Os11g0673200 Os11g0673200 protein, Oryza sativa

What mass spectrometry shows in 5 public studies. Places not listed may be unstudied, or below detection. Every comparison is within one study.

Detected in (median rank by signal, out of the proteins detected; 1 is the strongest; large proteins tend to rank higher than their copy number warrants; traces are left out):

• shoot  no. 1600 of 4300 (1 study)
• shoot (Oryza sativa with Rhizoctonia solani)  no. 1800 of 4300 (1 study)
• leaf  no. 3000 of 7500 (3 studies, 740 to 5100)

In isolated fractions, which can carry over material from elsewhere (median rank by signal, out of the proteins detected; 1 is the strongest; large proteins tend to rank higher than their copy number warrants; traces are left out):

• shoot, extracellular vesicles  no. 550 of 3900 (1 study)
• shoot, extracellular vesicles (Oryza sativa with Rhizoctonia solani)  no. 820 of 3300 (1 study)

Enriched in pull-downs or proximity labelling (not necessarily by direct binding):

• pull-downs from native extracts of 2-week-old rice seedlings; pull-down from GPX1-overexpressing line vs wild type: 4.5× (n=3)